Acads (Short-chain specific acyl-CoA dehydrogenase mitochondrial) in Mesocricetus auratus

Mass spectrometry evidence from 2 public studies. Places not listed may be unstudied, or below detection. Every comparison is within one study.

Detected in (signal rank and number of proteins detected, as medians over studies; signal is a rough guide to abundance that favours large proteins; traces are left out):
inferior colliculus  rank 1000 of 5000 (1 study)
BHK-21 cells  rank 2500 of 7000 (1 study)

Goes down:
4 °C cold exposure vs 37 °C [hamster BHK-21 fibroblast cells]: 1.5-fold (n=4)